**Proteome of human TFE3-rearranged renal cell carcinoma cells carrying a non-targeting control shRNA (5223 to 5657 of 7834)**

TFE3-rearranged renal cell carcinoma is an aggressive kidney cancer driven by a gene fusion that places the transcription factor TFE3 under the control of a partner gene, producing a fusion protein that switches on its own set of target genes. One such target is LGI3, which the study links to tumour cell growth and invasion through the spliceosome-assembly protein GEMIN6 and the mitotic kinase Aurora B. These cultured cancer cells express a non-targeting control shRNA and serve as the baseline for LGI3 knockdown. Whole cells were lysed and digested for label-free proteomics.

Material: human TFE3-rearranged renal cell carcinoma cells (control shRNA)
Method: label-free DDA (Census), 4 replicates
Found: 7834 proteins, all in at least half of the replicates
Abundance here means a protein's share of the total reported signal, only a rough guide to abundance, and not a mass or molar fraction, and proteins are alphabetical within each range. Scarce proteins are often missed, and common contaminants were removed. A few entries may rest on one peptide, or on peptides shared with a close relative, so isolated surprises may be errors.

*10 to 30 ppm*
gene	description
AAR2	Protein AAR2 homolog
ABCF3	ATP-binding cassette sub-family F member 3
ABHD11	sn-1-specific diacylglycerol lipase ABHD11
ACOT2	Acyl-coenzyme A thioesterase 2, mitochondrial
ACY1	Aminoacylase-1
ADCY6	Adenylate cyclase type 6
AFAP1L2	Actin filament-associated protein 1-like 2
AGPAT1	1-acyl-sn-glycerol-3-phosphate acyltransferase alpha
AK6	Adenylate kinase isoenzyme 6
AKR1E2	1,5-anhydro-D-fructose reductase
AKT2	RAC-beta serine/threonine-protein kinase
ALDH5A1	Succinate-semialdehyde dehydrogenase, mitochondrial
ALG3	Dol-P-Man:Man(5)GlcNAc(2)-PP-Dol alpha-1,3-mannosyltransferase
ALG5	Dolichyl-phosphate beta-glucosyltransferase
ALG6	Dolichyl pyrophosphate Man9GlcNAc2 alpha-1,3-glucosyltransferase
ANAPC5	Anaphase-promoting complex subunit 5
ANKS3	Ankyrin repeat and SAM domain-containing protein 3
AP3B2	AP-3 complex subunit beta-2
AP3M1	AP-3 complex subunit mu-1
AP3S1	AP-3 complex subunit sigma-1
APBB1	Amyloid beta precursor protein binding family B member 1
APC	Adenomatous polyposis coli protein
APH1A	Gamma-secretase subunit APH-1A
APOBEC3A	DNA dC->dU-editing enzyme APOBEC-3A
APOL1	Apolipoprotein L1
ASAP3	Arf-GAP with SH3 domain, ANK repeat and PH domain-containing protein 3
ATE1	Arginyl-tRNA--protein transferase 1
ATF2	Cyclic AMP-dependent transcription factor ATF-2
ATG3	Ubiquitin-like-conjugating enzyme ATG3
ATP10D	Phospholipid-transporting ATPase VD
ATP5MK	ATP synthase F(0) complex subunit k, mitochondrial
ATP6V1F	V-type proton ATPase subunit F
ATPAF2	ATP synthase mitochondrial F1 complex assembly factor 2
ATXN7L3B	Ataxin-7-like protein 3B
BAD	Bcl2-associated agonist of cell death
BCAM	Basal cell adhesion molecule
BCL9L	B-cell CLL/lymphoma 9-like protein
BTBD2	BTB/POZ domain-containing protein 2
BTK	Tyrosine-protein kinase BTK
C1orf122	Uncharacterized protein C1orf122
C2orf49	Ashwin
C8orf33	UPF0488 protein C8orf33
C9orf40	Uncharacterized protein C9orf40
CATSPER3	Cation channel sperm-associated protein 3
CAVIN2	Caveolae-associated protein 2
CCDC77	Coiled-coil domain-containing protein 77
CCN2	CCN family member 2
CCNH	Cyclin-H
CCZ1	Vacuolar fusion protein CCZ1 homolog
CD99L2	CD99 antigen-like protein 2
CDC42EP1	Cdc42 effector protein 1
CDCA8	Borealin
CDKN1A	Cyclin-dependent kinase inhibitor 1
CDT1	DNA replication factor Cdt1
CEP55	Centrosomal protein of 55 kDa
CEPT1	Choline/ethanolaminephosphotransferase 1
CFAP298	Cilia- and flagella-associated protein 298
CFDP1	Craniofacial development protein 1
CHM	Rab proteins geranylgeranyltransferase component A 1
CHMP7	Charged multivesicular body protein 7
CHRAC1	Chromatin accessibility complex protein 1
CKMT2	Creatine kinase S-type, mitochondrial
CLIC6	Chloride intracellular channel protein 6
CLOCK	Circadian locomoter output cycles protein kaput
CMSS1	Protein CMSS1
CNTROB	Centrobin
COA7	Cytochrome c oxidase assembly factor 7
COG6	Conserved oligomeric Golgi complex subunit 6
COL11A1	Collagen alpha-1(XI) chain
COPS6	COP9 signalosome complex subunit 6
CORO6	Coronin-6
CORO7	Coronin-7
COX15	Heme A synthase COX15
COX7A2	Cytochrome c oxidase subunit 7A2, mitochondrial
CPPED1	Serine/threonine-protein phosphatase CPPED1
CRBN	Protein cereblon
CREB5	Cyclic AMP-responsive element-binding protein 5
CRELD2	Protein disulfide isomerase CRELD2
CRIM1	Cysteine-rich motor neuron 1 protein
CTAGE4	cTAGE family member 4
CTBS	Di-N-acetylchitobiase
CYP2S1	Cytochrome P450 2S1
DCAF12L1	DDB1- and CUL4-associated factor 12-like protein 1
DCAF5	DDB1- and CUL4-associated factor 5
DCTN4	Dynactin subunit 4
DCTN5	Dynactin subunit 5
DCXR	L-xylulose reductase
DDA1	DET1- and DDB1-associated protein 1
DECR2	Peroxisomal 2,4-dienoyl-CoA reductase [(3E)-enoyl-CoA-producing]
DEF6	Differentially expressed in FDCP 6 homolog
DENND10	DENN domain-containing protein 10
DENND4A	C-myc promoter-binding protein
DHFR	Dihydrofolate reductase
DHRS4	Dehydrogenase/reductase SDR family member 4
DHX35	Probable ATP-dependent RNA helicase DHX35
DNAJC17	DnaJ homolog subfamily C member 17
DNM3	Dynamin-3
DPAGT1	UDP-N-acetylglucosamine--dolichyl-phosphate N-acetylglucosaminephosphotransferase
DTNBP1	Dysbindin
DVL3	Segment polarity protein dishevelled homolog DVL-3
DYNLL2	Dynein light chain 2, cytoplasmic
ECHDC1	Ethylmalonyl-CoA decarboxylase
EDEM1	ER degradation-enhancing alpha-mannosidase-like protein 1
EDEM2	ER degradation-enhancing alpha-mannosidase-like protein 2
EDEM3	ER degradation-enhancing alpha-mannosidase-like protein 3
ELAVL4	ELAV-like protein 4
ELF1	ETS-related transcription factor Elf-1
ELL	RNA polymerase II elongation factor ELL
ELP3	Elongator complex protein 3
ENOX2	Ecto-NOX disulfide-thiol exchanger 2
ENPP1	Ectonucleotide pyrophosphatase/phosphodiesterase family member 1
EPB41L4A	Band 4.1-like protein 4A
ERGIC2	Endoplasmic reticulum-Golgi intermediate compartment protein 2
ESRP2	Epithelial splicing regulatory protein 2
ETHE1	Persulfide dioxygenase ETHE1, mitochondrial
EXPH5	Exophilin-5
EXTL3	Exostosin-like 3
EYA3	Protein phosphatase EYA3
FADS1	Acyl-CoA (8-3)-desaturase
FAM117B	Protein FAM117B
FAM217A	Protein FAM217A
FAM76A	Protein FAM76A
FAM76B	Protein FAM76B
FBH1	F-box DNA helicase 1
FHIP2A	FHF complex subunit HOOK interacting protein 2A
FHOD1	FH1/FH2 domain-containing protein 1
FICD	Protein adenylyltransferase FICD
FLYWCH1	FLYWCH-type zinc finger-containing protein 1
FOSL1	Fos-related antigen 1
FURIN	Furin
FZD7	Frizzled-7
GALE	UDP-glucose 4-epimerase
GDAP2	Ganglioside-induced differentiation-associated protein 2
GEMIN6	Gem-associated protein 6
GLMN	Glomulin
GM2A	Ganglioside GM2 activator
GMDS	GDP-mannose 4,6 dehydratase
GMFB	Glia maturation factor beta
GMPR2	GMP reductase 2
GPD1L	Glycerol-3-phosphate dehydrogenase 1-like protein
GPHN	Gephyrin
GPN1	GPN-loop GTPase 1
GPR180	Integral membrane protein GPR180
GPT2	Alanine aminotransferase 2
GRK3	G protein-coupled receptor kinase 3
GSK3A	Glycogen synthase kinase-3 alpha
GSTM4	Glutathione S-transferase Mu 4
GTPBP10	GTP-binding protein 10
GTPBP6	Putative GTP-binding protein 6
GTSE1	G2 and S phase-expressed protein 1
GXYLT1	Glucoside xylosyltransferase 1
HAUS2	HAUS augmin-like complex subunit 2
HAUS3	HAUS augmin-like complex subunit 3
HAUS5	HAUS augmin-like complex subunit 5
HERPUD1	Homocysteine-responsive endoplasmic reticulum-resident ubiquitin-like domain member 1 protein
HINT3	Adenosine 5'-monophosphoramidase HINT3
HLA-DQB1	HLA class II histocompatibility antigen, DQ beta 1 chain
HMCN2	Hemicentin-2
HMGXB4	HMG domain-containing protein 4
HSD17B8	(3R)-3-hydroxyacyl-CoA dehydrogenase
HSPA12A	Heat shock 70 kDa protein 12A
HYPK	Huntingtin-interacting protein K
ICE2	Little elongation complex subunit 2
IDI1	Isopentenyl-diphosphate Delta-isomerase 1
IFI35	Interferon-induced 35 kDa protein
IL17RA	Interleukin-17 receptor A
IL1RAP	Interleukin-1 receptor accessory protein
INPP5B	Type II inositol 1,4,5-trisphosphate 5-phosphatase
INPP5D	Phosphatidylinositol 3,4,5-trisphosphate 5-phosphatase 1
IRF2BP1	Interferon regulatory factor 2-binding protein 1
IRF3	Interferon regulatory factor 3
IRGQ	Immunity-related GTPase family Q protein
IRS1	Insulin receptor substrate 1
ISCA2	Iron-sulfur cluster assembly 2 homolog, mitochondrial
JPH1	Junctophilin-1
KANK1	KN motif and ankyrin repeat domain-containing protein 1
KCNAB2	Voltage-gated potassium channel subunit beta-2
KDM5C	Lysine-specific demethylase 5C
KMT5B	Histone-lysine N-methyltransferase KMT5B
KPNA4	Importin subunit alpha-3
L1RE1	LINE-1 retrotransposable element ORF1 protein
L3MBTL2	Lethal(3)malignant brain tumor-like protein 2
LCOR	Ligand-dependent corepressor
LEPROT	Leptin receptor gene-related protein
LETMD1	LETM1 domain-containing protein 1
LGALS8	Galectin-8
LGR4	Leucine-rich repeat-containing G-protein coupled receptor 4
LIMCH1	LIM and calponin homology domains-containing protein 1
LIN7A	Protein lin-7 homolog A
LMTK2	Serine/threonine-protein kinase LMTK2
LONP2	Lon protease homolog 2, peroxisomal
LRCH4	Leucine-rich repeat and calponin homology domain-containing protein 4
LRRC42	Leucine-rich repeat-containing protein 42
LTBP3	Latent-transforming growth factor beta-binding protein 3
MACROD1	ADP-ribose glycohydrolase MACROD1
MAFG	Transcription factor MafG
MAP2K1	Dual specificity mitogen-activated protein kinase kinase 1
MAP2K3	Dual specificity mitogen-activated protein kinase kinase 3
MAPK9	Mitogen-activated protein kinase 9
MAU2	MAU2 chromatid cohesion factor homolog
MBOAT2	Membrane-bound glycerophospholipid O-acyltransferase 2
MCRS1	Microspherule protein 1
MDFIC	MyoD family inhibitor domain-containing protein
MED15	Mediator of RNA polymerase II transcription subunit 15
MED24	Mediator of RNA polymerase II transcription subunit 24
MED27	Mediator of RNA polymerase II transcription subunit 27
MEF2A	Myocyte-specific enhancer factor 2A
MICOS13	MICOS complex subunit MIC13
MIS18BP1	Mis18-binding protein 1
MITD1	MIT domain-containing protein 1
MKLN1	Muskelin
MLKL	Mixed lineage kinase domain-like protein
MORC4	MORC family CW-type zinc finger protein 4
MRPL10	Large ribosomal subunit protein uL10m
MTERF1	Transcription termination factor 1, mitochondrial
MTFMT	Methionyl-tRNA formyltransferase, mitochondrial
MTIF2	Translation initiation factor IF-2, mitochondrial
MTMR3	Phosphatidylinositol-3,5-bisphosphate 3-phosphatase MTMR3
MTRF1L	Peptide chain release factor 1-like, mitochondrial
MTSS2	Protein MTSS 2
MUS81	Structure-specific endonuclease subunit MUS81
MVB12A	Multivesicular body subunit 12A
NACC2	Nucleus accumbens-associated protein 2
NCALD	Neurocalcin-delta
NCKAP5L	Nck-associated protein 5-like
NDUFAF7	Protein arginine methyltransferase NDUFAF7, mitochondrial
NECTIN3	Nectin-3
NEK11	Serine/threonine-protein kinase Nek11
NES	Nestin
NKAPD1	Uncharacterized protein NKAPD1
NLRP5	NACHT, LRR and PYD domains-containing protein 5
NME7	Nucleoside diphosphate kinase homolog 7
NMNAT1	Nicotinamide/nicotinic acid mononucleotide adenylyltransferase 1
NOCT	Nocturnin
NOL4L	Nucleolar protein 4-like
NPAT	Protein NPAT
NR2F1	COUP transcription factor 1
NUDT16L1	Tudor-interacting repair regulator protein
NUP42	Nucleoporin NUP42
OAS1	2'-5'-oligoadenylate synthase 1
OFD1	Centriole and centriolar satellite protein OFD1
OGFOD3	2-oxoglutarate and iron-dependent oxygenase domain-containing protein 3
OGFRL1	Opioid growth factor receptor-like protein 1
ORC1	Origin recognition complex subunit 1
ORC5	Origin recognition complex subunit 5
OSBPL2	Oxysterol-binding protein-related protein 2
OSBPL9	Oxysterol-binding protein-related protein 9
OSGEP	tRNA N6-adenosine threonylcarbamoyltransferase
PACC1	Proton-activated chloride channel
PAK4	Serine/threonine-protein kinase PAK 4
PANK2	Pantothenate kinase 2, mitochondrial
PAPLN	Papilin
PCBD1	Pterin-4-alpha-carbinolamine dehydratase
PDCL3	Phosducin-like protein 3
PDE8A	High affinity cAMP-specific and IBMX-insensitive 3',5'-cyclic phosphodiesterase 8A
PDK3	[Pyruvate dehydrogenase (acetyl-transferring)] kinase isozyme 3, mitochondrial
PEX2	Peroxisome biogenesis factor 2
PEX3	Peroxisomal biogenesis factor 3
PFKFB3	6-phosphofructo-2-kinase/fructose-2,6-bisphosphatase 3
PHF21A	PHD finger protein 21A
PIBF1	Progesterone-induced-blocking factor 1
PIGO	GPI ethanolamine phosphate transferase 3, catalytic subunit
PINX1	PIN2/TERF1-interacting telomerase inhibitor 1
PIP4P2	Type 2 phosphatidylinositol 4,5-bisphosphate 4-phosphatase
PISD	Phosphatidylserine decarboxylase proenzyme, mitochondrial
PITPNM1	Membrane-associated phosphatidylinositol transfer protein 1
PJA2	E3 ubiquitin-protein ligase Praja-2
PKHD1L1	Fibrocystin-L
PLEKHA1	Pleckstrin homology domain-containing family A member 1
PM20D2	Xaa-Arg dipeptidase
PNPLA4	Patatin-like phospholipase domain-containing protein 4
POLR2C	DNA-directed RNA polymerase II subunit RPB3
POLR2D	DNA-directed RNA polymerase II subunit RPB4
POMZP3	POM121 and ZP3 fusion protein
PPFIA4	Liprin-alpha-4
PPP1R12B	Protein phosphatase 1 regulatory subunit 12B
PPP1R7	Protein phosphatase 1 regulatory subunit 7
PPP6R1	Serine/threonine-protein phosphatase 6 regulatory subunit 1
PRAF2	PRA1 family protein 2
PRKAA2	5'-AMP-activated protein kinase catalytic subunit alpha-2
PRKD3	Serine/threonine-protein kinase D3
PRPSAP2	Phosphoribosyl pyrophosphate synthase-associated protein 2
PRRC1	Protein PRRC1
PRUNE2	Protein prune homolog 2
PSEN2	Presenilin-2
PSMF1	Proteasome inhibitor PI31 subunit
PTDSS2	Phosphatidylserine synthase 2
PTER	N-acetyltaurine hydrolase
PTP4A1	Protein tyrosine phosphatase type IVA 1
PTPN3	Tyrosine-protein phosphatase non-receptor type 3
PUS7	Pseudouridylate synthase 7 homolog
PWWP2A	PWWP domain-containing protein 2A
Q6ZSR9	Uncharacterized protein FLJ45252
QNG1	Queuosine 5'-phosphate N-glycosylase/hydrolase
RAB20	Ras-related protein Rab-20
RAB6C	Ras-related protein Rab-6C
RABGEF1	Rab5 GDP/GTP exchange factor
RAF1	RAF proto-oncogene serine/threonine-protein kinase
RALGPS2	Ras-specific guanine nucleotide-releasing factor RalGPS2
RBL1	Retinoblastoma-like protein 1
RBX1	E3 ubiquitin-protein ligase RBX1
RCHY1	RING finger and CHY zinc finger domain-containing protein 1
RDH12	Retinol dehydrogenase 12
RHBDD2	Rhomboid domain-containing protein 2
RILPL1	RILP-like protein 1
RNASEH2A	Ribonuclease H2 subunit A
RNASEH2B	Ribonuclease H2 subunit B
RNASET2	Ribonuclease T2
RNF169	E3 ubiquitin-protein ligase RNF169
RPAP1	RNA polymerase II-associated protein 1
RPE	Ribulose-phosphate 3-epimerase
RPLP1	Large ribosomal subunit protein P1
RPP30	Ribonuclease P protein subunit p30
RRP36	Ribosomal RNA processing protein 36 homolog
RSRC1	Serine/Arginine-related protein 53
RTF2	Replication termination factor 2
RUSF1	RUS family member 1
RWDD1	RWD domain-containing protein 1
RXRB	Retinoic acid receptor RXR-beta
SAP30BP	SAP30-binding protein
SASH1	SAM and SH3 domain-containing protein 1
SBNO2	Protein strawberry notch homolog 2
SCAP	Sterol regulatory element-binding protein cleavage-activating protein
SEC22A	Vesicle-trafficking protein SEC22a
SENP2	Sentrin-specific protease 2
SGPP1	Sphingosine-1-phosphate phosphatase 1
SH3BP1	SH3 domain-binding protein 1
SH3GL2	Endophilin-A1
SHKBP1	SH3KBP1-binding protein 1
SHROOM2	Protein Shroom2
SIGMAR1	Sigma non-opioid intracellular receptor 1
SIRT1	NAD-dependent protein deacetylase sirtuin-1
SIRT5	NAD-dependent protein deacylase sirtuin-5, mitochondrial
SLC11A2	Natural resistance-associated macrophage protein 2
SLC12A5	Solute carrier family 12 member 5
SLC17A5	Sialin
SLC23A2	Solute carrier family 23 member 2
SLC25A17	Peroxisomal membrane protein PMP34
SLC25A30	Kidney mitochondrial carrier protein 1
SLC25A33	Solute carrier family 25 member 33
SLC25A46	Mitochondrial outer membrane protein SLC25A46
SLC25A51	Mitochondrial nicotinamide adenine dinucleotide transporter SLC25A51
SLC35A4	SLC35A4 upstream open reading frame protein
SLC38A7	Sodium-coupled neutral amino acid transporter 7
SLC41A3	Solute carrier family 41 member 3
SLC4A2	Anion exchange protein 2
SLC4A4	Electrogenic sodium bicarbonate cotransporter 1
SLF2	SMC5-SMC6 complex localization factor protein 2
SLX4	Structure-specific endonuclease subunit SLX4
SMAD9	Mothers against decapentaplegic homolog 9
SMAP	Small acidic protein
SMARCAL1	SWI/SNF-related matrix-associated actin-dependent regulator of chromatin subfamily A-like protein 1
SNRPGP15	Putative small nuclear ribonucleoprotein G-like protein 15
SNX13	Sorting nexin-13
SNX16	Sorting nexin-16
SNX33	Sorting nexin-33
SP140	Nuclear body protein SP140
SPR	Sepiapterin reductase
ST3GAL1	CMP-N-acetylneuraminate-beta-galactosamide-alpha-2,3-sialyltransferase 1
STARD7	StAR-related lipid transfer protein 7, mitochondrial
STBD1	Starch-binding domain-containing protein 1
STEEP1	STING ER exit protein
STRN4	Striatin-4
STX16	Syntaxin-16
STX17	Syntaxin-17
STX2	Syntaxin-2
SUDS3	Sin3 histone deacetylase corepressor complex component SDS3
SUMO1P1	Small ubiquitin-related modifier 5
SYTL4	Synaptotagmin-like protein 4
TACO1	Translational activator of cytochrome c oxidase 1
TAF5L	TAF5-like RNA polymerase II p300/CBP-associated factor-associated factor 65 kDa subunit 5L
TANK	TRAF family member-associated NF-kappa-B activator
TBC1D2B	TBC1 domain family member 2B
TBCD	Tubulin-specific chaperone D
TBP	TATA-box-binding protein
TCEAL5	Transcription elongation factor A protein-like 5
TEAD3	Transcriptional enhancer factor TEF-5
TEC	Tyrosine-protein kinase Tec
TELO2	Telomere length regulation protein TEL2 homolog
TINAGL1	Tubulointerstitial nephritis antigen-like
TMEM128	Transmembrane protein 128
TMEM135	Transmembrane protein 135
TMEM168	Transmembrane protein 168
TMEM184C	Transmembrane protein 184C
TMEM35B	Transmembrane protein 35B
TMEM41A	Transmembrane protein 41A
TMEM51	Transmembrane protein 51
TMEM67	Meckelin
TNFAIP1	BTB/POZ domain-containing adapter for CUL3-mediated RhoA degradation protein 2
TNFRSF12A	Tumor necrosis factor receptor superfamily member 12A
TOM1L2	TOM1-like protein 2
TOPBP1	DNA topoisomerase 2-binding protein 1
TOR1B	Torsin-1B
TP53RK	EKC/KEOPS complex subunit TP53RK
TPBG	Trophoblast glycoprotein
TPMT	Thiopurine S-methyltransferase
TRAPPC11	Trafficking protein particle complex subunit 11
TRAPPC6B	Trafficking protein particle complex subunit 6B
TRIM24	Transcription intermediary factor 1-alpha
TRIM26	Tripartite motif-containing protein 26
TRIM38	E3 ubiquitin-protein ligase TRIM38
TSC1	Hamartin
TSC22D2	TSC22 domain family protein 2
TTC39B	Tetratricopeptide repeat protein 39B
TUBGCP5	Gamma-tubulin complex component 5
UBE2G2	Ubiquitin-conjugating enzyme E2 G2
UBE3D	E3 ubiquitin-protein ligase E3D
UBL7	Ubiquitin-like protein 7
UBXN7	UBX domain-containing protein 7
UCHL3	Ubiquitin carboxyl-terminal hydrolase isozyme L3
ULBP2	UL16-binding protein 2
UPF3A	Regulator of nonsense transcripts 3A
URGCP	Up-regulator of cell proliferation
UROD	Uroporphyrinogen decarboxylase
USP33	Ubiquitin carboxyl-terminal hydrolase 33
UVRAG	UV radiation resistance-associated gene protein
VPS37C	Vacuolar protein sorting-associated protein 37C
VPS4A	Vacuolar protein sorting-associated protein 4A
VPS8	Vacuolar protein sorting-associated protein 8 homolog
WASH4P	Putative WAS protein family homolog 4
WDR37	WD repeat-containing protein 37
XPO6	Exportin-6
XYLT2	Xylosyltransferase 2
YAF2	YY1-associated factor 2
ZBTB4	Zinc finger and BTB domain-containing protein 4
ZBTB40	Zinc finger and BTB domain-containing protein 40
ZCCHC17	Zinc finger CCHC domain-containing protein 17
ZCRB1	Zinc finger CCHC-type and RNA-binding motif-containing protein 1
ZFYVE1	Zinc finger FYVE domain-containing protein 1
ZFYVE27	Protrudin
ZMAT2	Zinc finger matrin-type protein 2
ZNF384	Zinc finger protein 384
ZNF428	Zinc finger protein 428
ZNF624	Zinc finger protein 624
ZSWIM8	Zinc finger SWIM domain-containing protein 8